Title: Poly(A)-specific ribonuclease PARN (TCDM_08160) in Trypanosoma cruzi

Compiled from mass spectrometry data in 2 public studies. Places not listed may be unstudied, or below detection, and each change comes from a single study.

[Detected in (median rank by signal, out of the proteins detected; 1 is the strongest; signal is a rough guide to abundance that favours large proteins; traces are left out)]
* cultured cells (Trypanosoma cruzi with Rattus norvegicus) [no. 1000 of 3100 (1 study)]
* cultured cells [no. 1300 of 3400 (2 studies, 820 to 1800)]

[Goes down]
* Trypanosoma cruzi Sylvio X10 metacyclic trypomastigotes purified from culture vs Trypanosoma cruzi Sylvio X10 epimastigotes from axenic culture | metacyclic trypomastigotes vs epimastigotes | 1.9-fold (n=4)
* Trypanosoma cruzi Sylvio X10 cell culture-derived trypomastigotes from infected H9-C2 cardiomyocyte cultures vs Trypanosoma cruzi Sylvio X10 epimastigotes from axenic culture | cell-derived trypomastigotes vs epimastigotes | 1.7-fold (n=4)